Title: myo1 (Myosin-1), Schizosaccharomyces pombe [Q9Y7Z8]

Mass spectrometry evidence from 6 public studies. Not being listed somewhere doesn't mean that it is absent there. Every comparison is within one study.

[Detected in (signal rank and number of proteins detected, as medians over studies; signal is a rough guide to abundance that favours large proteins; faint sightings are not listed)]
* cultured cells — rank 340 of 2400 (4 studies, 310 to 990)

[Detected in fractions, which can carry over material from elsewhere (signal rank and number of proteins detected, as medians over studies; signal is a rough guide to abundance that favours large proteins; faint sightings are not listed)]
* cultured cells, culture medium — rank 270 of 2800 (1 study)

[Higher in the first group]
* phosphate-free medium for 8 h vs before starvation, in Schizosaccharomyces pombe whole-cell lysates: 1.3x
* phosphate-free medium for 12 h vs before starvation, in Schizosaccharomyces pombe whole-cell lysates: 1.3x
* phosphate-free medium for 24 h vs before starvation, in Schizosaccharomyces pombe whole-cell lysates: 1.3x